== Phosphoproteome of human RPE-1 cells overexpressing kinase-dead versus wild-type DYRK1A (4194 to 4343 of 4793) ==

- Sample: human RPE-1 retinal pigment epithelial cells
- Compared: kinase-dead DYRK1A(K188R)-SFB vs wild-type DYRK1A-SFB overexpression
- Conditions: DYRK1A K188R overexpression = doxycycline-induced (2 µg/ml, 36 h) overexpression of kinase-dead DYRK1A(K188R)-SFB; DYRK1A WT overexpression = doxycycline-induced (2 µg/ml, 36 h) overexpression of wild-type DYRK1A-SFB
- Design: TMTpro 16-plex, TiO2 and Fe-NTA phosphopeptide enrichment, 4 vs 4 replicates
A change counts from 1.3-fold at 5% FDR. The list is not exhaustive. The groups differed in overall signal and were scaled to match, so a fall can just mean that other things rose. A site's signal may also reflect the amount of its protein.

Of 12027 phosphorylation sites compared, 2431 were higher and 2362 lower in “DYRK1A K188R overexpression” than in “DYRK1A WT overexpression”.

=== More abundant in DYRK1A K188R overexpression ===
C2CD3 S2114 (C2 domain-containing protein 3) [Q4AC94]: 1.4×, 4/4 agree, q=0.02; FAM171B T793 (Protein FAM171B) [Q6P995]: 1.4×, 4/4 agree, q=0.01; RNASEH2A S298 (Ribonuclease H2 subunit A) [O75792]: 1.4×, 4/4 agree, q=0.008; TRIM28 S501 (Transcription intermediary factor 1-beta) [Q13263]: 1.4×, 4/4 agree, q=0.01; CXXC5 T53 (CXXC-type zinc finger protein 5) [Q7LFL8]: 1.4×, 4/4 agree, q=0.0007; NTHL1 S14 (Endonuclease III-like protein 1) [P78549]: 1.4×, 4/4 agree, q=0.03; HNRNPM S633 (Heterogeneous nuclear ribonucleoprotein M) [A0A087X0X3]: 1.4×, 4/4 agree, q=0.004; DPYSL3 S472 (Dihydropyrimidinase-related protein 3) [Q14195]: 1.4×, 4/4 agree, q=0.01; MDC1 S780 (Mediator of DNA damage checkpoint protein 1) [Q14676]: 1.4×, 4/4 agree, q=0.02; KAT7 S52 (Histone acetyltransferase KAT7) [O95251]: 1.4×, 4/4 agree, q=0.04; PLXNA2 S1630 (Plexin-A2) [O75051]: 1.4×, 4/4 agree, q=0.005; NF2 S13 (Merlin) [P35240]: 1.4×, 4/4 agree, q=0.0009; OFD1 S735 (Oral-facial-digital syndrome 1 protein) [O75665]: 1.4×, 4/4 agree, q=0.04; BCAR3 S375 (Breast cancer anti-estrogen resistance protein 3) [O75815]: 1.4×, 4/4 agree, q=0.005; TOR1AIP1 S317 (Torsin-1A-interacting protein 1) [Q5JTV8]: 1.4×, 4/4 agree, q=0.02; KIAA1671 S244 (Uncharacterized protein KIAA1671) [Q9BY89]: 1.4×, 4/4 agree, q=0.02; MTDH S311 (Protein LYRIC) [Q86UE4]: 1.4×, 4/4 agree, q=0.02; R3HCC1 S236 (R3H and coiled-coil domain-containing protein 1) [Q9Y3T6]: 1.4×, 4/4 agree, q=0.03; C2orf49 S189 (Ashwin) [Q9BVC5]: 1.4×, 4/4 agree, q=0.001; LRRFIP1 T65 (Leucine-rich repeat flightless-interacting protein 1) [Q32MZ4]: 1.4×, 4/4 agree, q=0.009; MACF1 S37 (Microtubule actin crosslinking factor 1) [A0A0A6YYJ5]: 1.4×, 4/4 agree, q=0.007; RPS2 T293 (40S ribosomal protein S2) [P15880]: 1.4×, 4/4 agree, q=0.007; SPECC1 T114 (Cytospin-B) [Q5M775]: 1.4×, 4/4 agree, q=0.003; PRPF40B S764 (Pre-mRNA-processing factor 40 homolog B) [Q6NWY9]: 1.4×, 4/4 agree, q=0.02; ZBTB7A S511 (Zinc finger and BTB domain-containing protein 7A) [O95365]: 1.4×, 4/4 agree, q=0.03; AHNAK2 S4710 (Protein AHNAK2) [Q8IVF2]: 1.4×, 4/4 agree, q=0.001; WASHC2C S288 (WASH complex subunit 2C) [Q9Y4E1]: 1.4×, 4/4 agree, q=0.01; ALKBH5 S361 (RNA demethylase ALKBH5) [Q6P6C2]: 1.4×, 4/4 agree, q=0.006; ETV3 S250 (ETS translocation variant 3) [P41162]: 1.4×, 4/4 agree, q=0.003.
NAV2 S1922 (Neuron navigator 2) [A0A0A0MTL4]: 1.4×, 4/4 agree, q=0.02; TCF12 S67 (Transcription factor 12) [Q99081]: 1.4×, 4/4 agree, q=0.007; YAP1 S61 (Transcriptional coactivator YAP1) [P46937]: 1.4×, 4/4 agree, q=0.02; RAPGEF1 S311 (Rap guanine nucleotide exchange factor 1) [Q13905]: 1.4×, 4/4 agree, q=0.01; EFNB1 S287 (Ephrin-B1) [P98172]: 1.4×, 4/4 agree, q=0.02; SAC3D1 S402 (SAC3 domain-containing protein 1) [A6NKF1]: 1.4×, 4/4 agree, q=0.03; PPP1R3G S84 (Protein phosphatase 1 regulatory subunit 3G) [B7ZBB8]: 1.4×, 4/4 agree, q=0.02; RPRD2 S614 (Regulation of nuclear pre-mRNA domain-containing protein 2) [Q5VT52]: 1.4×, 4/4 agree, q=0.008; BUD13 S139 (BUD13 homolog) [Q9BRD0]: 1.4×, 4/4 agree, q=0.007; DDX17 S603 (Probable ATP-dependent RNA helicase DDX17) [A0A1W2PQ51]: 1.4×, 4/4 agree, q=0.009; SSFA2 S746 (Sperm-specific antigen 2) [E9PHV5]: 1.4×, 4/4 agree, q=0.006; AHNAK S2397 (Neuroblast differentiation-associated protein AHNAK) [Q09666]: 1.4×, 4/4 agree, q=0.02; NCOA2 S29 (Nuclear receptor coactivator 2) [Q15596]: 1.4×, 4/4 agree, q=0.002; PRRC2B S745 (Protein PRRC2B) [Q5JSZ5]: 1.4×, 4/4 agree, q=0.04; MACF1 S802 (Uncharacterized protein KIAA0754) [A0A0A6YYJ5]: 1.4×, 4/4 agree, q=0.02; PAK4 S167 (Serine/threonine-protein kinase PAK 4) [O96013]: 1.4×, 4/4 agree, q=0.02; MTCL1 S1661 (Microtubule cross-linking factor 1) [Q9Y4B5]: 1.4×, 4/4 agree, q=0.02; CEP170 S630 (Centrosomal protein of 170 kDa) [Q5SW79]: 1.4×, 4/4 agree, q=0.007; TCF20 S1322 (Transcription factor 20) [Q9UGU0]: 1.4×, 4/4 agree, q=0.001; VIM S47 (Vimentin) [P08670]: 1.4×, 4/4 agree, q=0.003; TADA3 S298 (Transcriptional adapter 3) [O75528]: 1.4×, 4/4 agree, q=0.001; CCDC9 T385 (Coiled-coil domain-containing protein 9) [Q9Y3X0]: 1.4×, 4/4 agree, q=0.001; MAP4 S280 (Microtubule-associated protein) [P27816]: 1.4×, 4/4 agree, q=0.001; DBI S2 (Acyl-CoA-binding protein) [P07108]: 1.4×, 4/4 agree, q=0.04; AHNAK S41 (Neuroblast differentiation-associated protein AHNAK) [Q09666]: 1.4×, 4/4 agree, q=0.02; SRRM2 S912 (Serine/arginine repetitive matrix protein 2) [Q9UQ35]: 1.4×, 4/4 agree, q=0.03; PRKAR2B T69 (cAMP-dependent protein kinase type II-beta regulatory subunit) [P31323]: 1.4×, 4/4 agree, q=0.009; TRIP12 S997 (E3 ubiquitin-protein ligase TRIP12) [Q14669]: 1.4×, 4/4 agree, q=0.002; EHBP1 S408 (EH domain-binding protein 1) [Q8NDI1]: 1.4×, 4/4 agree, q=0.008.
GTF2I S214 (General transcription factor II-I) [P78347]: 1.4×, 4/4 agree, q=0.01; SH3PXD2A S727 (SH3 and PX domain-containing protein 2A) [H0Y507]: 1.4×, 4/4 agree, q=0.03; TCOF1 S1257 (Treacle protein) [Q13428]: 1.4×, 4/4 agree, q=0.05; TNS3 S660 (Tensin-3) [Q68CZ2]: 1.4×, 4/4 agree, q=0.01; CRYBG3 S457 (Very large A-kinase anchor protein) [Q68DQ2]: 1.4×, 4/4 agree, q=0.001; ZC3H14 S620 (Zinc finger CCCH domain-containing protein 14) [Q6PJT7]: 1.4×, 4/4 agree, q=0.005; YBX1 S102 (Y-box-binding protein 1) [P67809]: 1.4×, 4/4 agree, q=0.05; SNRNP200 S2133 (U5 small nuclear ribonucleoprotein 200 kDa helicase) [O75643]: 1.4×, 4/4 agree, q=0.02; PCYT1A S233 (Choline-phosphate cytidylyltransferase A) [P49585]: 1.4×, 4/4 agree, q=0.0008; ATXN7L3 S131 (Ataxin-7-like protein 3) [Q14CW9]: 1.4×, 4/4 agree, q=0.04; SCAF1 S936 (Splicing factor, arginine/serine-rich 19) [Q9H7N4]: 1.4×, 4/4 agree, q=0.006; FOXO3 S253 (Forkhead box protein O3) [O43524]: 1.4×, 4/4 agree, q=0.03; FGFR1OP S155 (FGFR1 oncogene partner) [A0A087WV25]: 1.4×, 4/4 agree, q=0.007; AHNAK S5830 (Neuroblast differentiation-associated protein AHNAK) [Q09666]: 1.4×, 4/4 agree, q=0.05; AHNAK2 S1418 (Protein AHNAK2) [Q8IVF2]: 1.4×, 4/4 agree, q=0.0006; FLII S436 (Protein flightless-1 homolog) [Q13045]: 1.4×, 4/4 agree, q=0.03; GORASP2 S451 (Golgi reassembly-stacking protein 2) [Q9H8Y8]: 1.4×, 4/4 agree, q=0.04.

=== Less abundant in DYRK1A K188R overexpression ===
SLC6A17 T722 (Sodium-dependent neutral amino acid transporter SLC6A17) [Q9H1V8]: 1.4×, 4/4 agree, q=0.02; CDR2L T157 (Cerebellar degeneration-related protein 2-like) [Q86X02]: 1.4×, 4/4 agree, q=0.04; CBARP S133 (Voltage-dependent calcium channel beta subunit-associated regulatory protein) [Q8N350]: 1.4×, 4/4 agree, q=0.04; CLN3 S12 (Battenin) [Q13286]: 1.4×, 4/4 agree, q=0.009; AHNAK2 T296 (Protein AHNAK2) [Q8IVF2]: 1.4×, 4/4 agree, q=0.02; FLNB S2481 (Filamin-B) [O75369]: 1.4×, 4/4 agree, q=0.02; SEPTIN9 S82 (Septin-9) [Q9UHD8]: 1.4×, 4/4 agree, q=0.02; MPZL1 S206 (Myelin protein zero-like protein 1) [O95297]: 1.4×, 4/4 agree, q=0.02; SRRM2 S1497 and/or S1499 (Serine/arginine repetitive matrix protein 2) [Q9UQ35]: 1.4×, 4/4 agree, q=0.04; SCARF2 S687 (Scavenger receptor class F member 2) [A0A096LNX8]: 1.4×, 4/4 agree, q=0.02; LRWD1 S253 (Leucine-rich repeat and WD repeat-containing protein 1) [Q9UFC0]: 1.4×, 4/4 agree, q=0.002; HSPB6 S16 (Heat shock protein beta-6) [O14558]: 1.4×, 4/4 agree, q=0.008; TWF1 T349 (Twinfilin-1) [Q12792]: 1.4×, 4/4 agree, q=0.01; BCLAF1 S496 (Bcl-2-associated transcription factor 1) [Q9NYF8]: 1.4×, 4/4 agree, q=0.008; FBXL20 T417 (F-box/LRR-repeat protein 20) [Q96IG2]: 1.4×, 4/4 agree, q=0.0009; SRPK1 T514 (SRSF protein kinase 1) [Q96SB4]: 1.4×, 4/4 agree, q=0.03; SCARF2 S698 (Scavenger receptor class F member 2) [A0A096LNX8]: 1.4×, 4/4 agree, q=0.03; CAMK4 S360 (Calcium/calmodulin-dependent protein kinase type IV) [Q16566]: 1.4×, 4/4 agree, q=0.01; ARHGEF9 S113 (Rho guanine nucleotide exchange factor 9) [O43307]: 1.4×, 4/4 agree, q=0.03; FAM120A S513 (Constitutive coactivator of PPAR-gamma-like protein 1) [Q9NZB2]: 1.4×, 4/4 agree, q=0.003; NUP153 S257 (Nuclear pore complex protein Nup153) [P49790]: 1.4×, 4/4 agree, q=0.007; BCL9 T315 (B-cell CLL/lymphoma 9 protein) [O00512]: 1.4×, 4/4 agree, q=0.02; ARHGEF11 S251 (Rho guanine nucleotide exchange factor 11) [O15085]: 1.4×, 4/4 agree, q=0.02.
TEX2 S270 (Testis-expressed protein 2) [Q8IWB9]: 1.4×, 4/4 agree, q=0.006; DLG5 S1334 (Disks large homolog 5) [Q8TDM6]: 1.4×, 4/4 agree, q=0.02; ZNF609 S576 (Zinc finger protein 609) [O15014]: 1.4×, 4/4 agree, q=0.009; ARHGEF28 S513 (Rho guanine nucleotide exchange factor 28) [Q8N1W1]: 1.4×, 4/4 agree, q=0.04; MPDZ S1078 (Multiple PDZ domain protein) [O75970]: 1.4×, 4/4 agree, q=0.02; ZC3H13 S1208 (Zinc finger CCCH domain-containing protein 13) [Q5T200]: 1.4×, 4/4 agree, q=0.009; DCAF6 T654 (DDB1- and CUL4-associated factor 6) [Q58WW2]: 1.4×, 4/4 agree, q=0.01; MFF S155 (Mitochondrial fission factor) [Q9GZY8]: 1.4×, 4/4 agree, q=0.007; HGH1 T388 (Protein HGH1 homolog) [Q9BTY7]: 1.4×, 4/4 agree, q=0.03; VANGL1 S523 (Vang-like protein 1) [Q8TAA9]: 1.4×, 4/4 agree, q=0.02; TLE3 T319 (Transducin-like enhancer protein 3) [Q04726]: 1.4×, 4/4 agree, q=0.005; MAP2K4 S257 (Dual specificity mitogen-activated protein kinase kinase 4) [P45985]: 1.4×, 4/4 agree, q=0.01; PHRF1 S1124 (PHD and RING finger domain-containing protein 1) [Q9P1Y6]: 1.4×, 4/4 agree, q=0.01; USP32 S1393 (Ubiquitin carboxyl-terminal hydrolase) [Q8NFA0]: 1.4×, 4/4 agree, q=0.04; RPL18A S123 (60S ribosomal protein L18a) [Q02543]: 1.4×, 4/4 agree, q=0.006; SLC9B2 S49 (Mitochondrial sodium/hydrogen exchanger 9B2) [Q86UD5]: 1.4×, 4/4 agree, q=0.005; OTUD5 S477 (OTU domain-containing protein 5) [Q96G74]: 1.4×, 4/4 agree, q=0.02; SETD2 T1853 (Histone-lysine N-methyltransferase SETD2) [Q9BYW2]: 1.4×, 4/4 agree, q=0.03; LARP4B S731 (La-related protein 4B) [Q92615]: 1.4×, 4/4 agree, q=0.01; CNTN1 S447 (Contactin-1) [Q12860]: 1.4×, 4/4 agree, q=0.007; NUP98 T546 (Nuclear pore complex protein Nup98-Nup96) [P52948]: 1.4×, 4/4 agree, q=0.03; PRPSAP2 T5 (Phosphoribosyl pyrophosphate synthase-associated protein 2) [O60256]: 1.4×, 4/4 agree, q=0.005; RAB11FIP5 T305 (Rab11 family-interacting protein 5) [Q9BXF6]: 1.4×, 4/4 agree, q=0.01.
CARS S47 (Cysteine--tRNA ligase, cytoplasmic) [B4DKY1]: 1.4×, 4/4 agree, q=0.05; SMN2 T25 (Survival motor neuron protein) [B4DP61]: 1.4×, 4/4 agree, q=0.009; MAP1A S1029 (Microtubule-associated protein 1A) [P78559]: 1.4×, 4/4 agree, q=0.04; PGAP3 T127 (Post-GPI attachment to proteins phospholipase 3) [Q96FM1]: 1.4×, 4/4 agree, q=0.01; MSL1 T288 (Male-specific lethal 1 homolog) [Q68DK7]: 1.4×, 4/4 agree, q=0.04; RBMX S352 (RNA-binding motif protein, X chromosome) [P38159]: 1.4×, 4/4 agree, q=0.006; FAM21A S966 (WASH complex subunit FAM21A) [F8W7U3]: 1.4×, 4/4 agree, q=0.004; NFATC4 S289 (Nuclear factor of activated T-cells, cytoplasmic 4) [Q14934]: 1.4×, 4/4 agree, q=0.03; RANBP2 S2668 (E3 SUMO-protein ligase RanBP2) [P49792]: 1.4×, 4/4 agree, q=0.009; SNTB1 S219 (Beta-1-syntrophin) [Q13884]: 1.4×, 4/4 agree, q=0.01; VANGL1 S520 (Vang-like protein 1) [Q8TAA9]: 1.4×, 4/4 agree, q=0.03; LAYN S299 (Layilin) [Q6UX15]: 1.4×, 4/4 agree, q=0.01; CLK3 Y7 (Dual specificity protein kinase CLK3) [P49761]: 1.4×, 4/4 agree, q=0.02; ABLIM3 T543 (Actin-binding LIM protein 3) [O94929]: 1.4×, 4/4 agree, q=0.01; DCAF6 S657 (DDB1- and CUL4-associated factor 6) [Q58WW2]: 1.4×, 4/4 agree, q=0.01; FOXK1 S428 (Forkhead box protein K1) [P85037]: 1.4×, 4/4 agree, q=0.007; STAU2 S272 (Double-stranded RNA-binding protein Staufen homolog 2) [G5EA18]: 1.4×, 4/4 agree, q=0.02; TBXA2R S329 (Thromboxane A2 receptor) [P21731]: 1.4×, 4/4 agree, q=0.005; SRRM2 S2702 (Serine/arginine repetitive matrix protein 2) [Q9UQ35]: 1.4×, 4/4 agree, q=0.006; ZFHX3 S2896 (Zinc finger homeobox protein 3) [Q15911]: 1.4×, 4/4 agree, q=0.008; ANXA2 S127 (Annexin A2) [P07355]: 1.4×, 4/4 agree, q=0.007; RHBDF2 S90 (Inactive rhomboid protein 2) [Q6PJF5]: 1.4×, 4/4 agree, q=0.01; SPEN S1252 (Msx2-interacting protein) [Q96T58]: 1.4×, 4/4 agree, q=0.04.
SNX24 S116 (Sorting nexin-24) [Q9Y343]: 1.4×, 4/4 agree, q=0.02; DKC1 S513 (H/ACA ribonucleoprotein complex subunit DKC1) [O60832]: 1.4×, 4/4 agree, q=0.007; FLNA S860 (Filamin-A) [P21333]: 1.4×, 4/4 agree, q=0.004; SHROOM3 S1221 (Protein Shroom3) [Q8TF72]: 1.4×, 4/4 agree, q=0.02; IRS2 S391 (Insulin receptor substrate 2) [Q9Y4H2]: 1.4×, 4/4 agree, q=0.04; TDRD1 T471 and/or T472 (Tudor domain-containing protein 1) [Q9BXT4]: 1.4×, 4/4 agree, q=0.05.